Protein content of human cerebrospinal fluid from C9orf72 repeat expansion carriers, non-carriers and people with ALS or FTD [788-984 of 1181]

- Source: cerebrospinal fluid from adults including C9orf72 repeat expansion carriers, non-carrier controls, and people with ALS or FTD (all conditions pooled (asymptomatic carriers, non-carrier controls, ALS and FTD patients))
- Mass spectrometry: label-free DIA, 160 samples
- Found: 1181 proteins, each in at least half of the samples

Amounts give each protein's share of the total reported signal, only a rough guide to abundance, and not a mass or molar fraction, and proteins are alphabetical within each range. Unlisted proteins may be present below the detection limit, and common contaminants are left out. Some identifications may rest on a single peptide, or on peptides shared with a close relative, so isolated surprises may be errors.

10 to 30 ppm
- ABHD14A
- ACHE
- ACVR1B
- ADA2
- ADAM10
- ADAM15
- ADAM28
- ANXA2
- ANXA5
- APMAP
- ATP1A2
- ATP5F1A
- B3GAT3
- B3GNT9
- BGN
- BMP1
- BST1
- BTN2A1/BTN2A2
- CA10
- CACNA2D2
- CANX
- CCDC126
- CD109
- CD200
- CD81
- CDH11
- CEMIP
- CFL1
- CFP
- CHAD
- CHIT1
- CHST10
- COL14A1
- COL4A2
- COMP
- CPN1
- CREG1
- CTHRC1
- CTSO
- DEFA1/DEFA3
- DLD
- DNAJC3
- DPT
- DSG2
- DYNLL2
- EFNB3
- EIF4A1/EIF4A2
- EPHA10
- F13A1
- F13B
- FAM20B
- FKBP1A
- FLNA
- FRRS1L
- FSCN1
- FSTL3
- GAA
- GALNT1
- GALNT10
- GASK1B
- GDF11
- GGCT
- GMFB
- GPI
- GSR
- GSTO1
- HEG1
- HLA-C
- HSPA1A/HSPA1B
- HSPA8
- HSPE1
- ICAM1
- IGFBPL1
- IGHV3-38-3
- IGKV1D-8
- IGKV6D-21
- IGSF21
- ITGBL1
- JAM2
- KIAA0319
- LAMA5
- LAMB2
- LRRN1
- MANEAL
- MATN2
- MB
- MSTN
- MYOC
- NEU1
- NLGN2
- NOTCH3
- NUCB2
- OSCAR
- P4HB
- PAMR1
- PCDH17
- PCDH8
- PCSK2
- PDGFRB
- PDIA6
- PGRMC1
- PLOD1
- PLXDC1
- PNOC
- PRDX6
- PTPRJ
- PTPRR
- QSOX2
- RAB1A/RAB1C/RAB1B
- REG1A
- RIDA
- RNF13
- ROBO2
- RTN4RL1
- SCUBE2
- SEC23IP
- SELENOM
- SEMA6A
- SH3BGRL
- SH3BGRL3
- SKP1
- SLITRK5
- SLK
- SPRING1
- SRPX
- STC2
- TFRC
- THBS1
- TIMP4
- TRAP1
- TRHDE
- TXNDC17
- UNC5C
- UNC5D
- VMO1
- VWC2
- VWF
- WBP2
- XXYLT1
- XYLT1

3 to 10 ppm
- ACTA2
- ADAMTS8
- AMY1B/AMY1C/AMY1A
- ANGPTL2
- ANPEP
- ARSA
- BLMH
- CA3
- CDH7
- CEL
- CLIC1
- CRISP3
- CRP
- CSF2RA
- CSTB
- ELFN2
- ENPP4
- ERBB4
- FKBP2
- GALNT6
- GLG1
- HK1
- IGF2R
- IGKV1-12/IGKV1D-12
- IGKV2D-30
- IGLV2-23
- ISLR2
- LMNA
- LRP8
- MAP1LC3B2/MAP1LC3B
- MDGA2
- MMP14
- MT2A/MT1E/MT1G/…
- NPEPPS
- NSF
- OLFML2A
- PCYOX1
- PEPD
- PLA2G15
- PTPRK
- ROBO4
- SCN2B
- SECTM1
- SEMA6B
- SERPINA10
- SHISA7
- SIL1
- SLC25A5
- SMPD1
- SORCS1
- SPON2
- SSC5D
- TMED4
- TMEM25
- TUBB4B
- UCHL1
- ZP2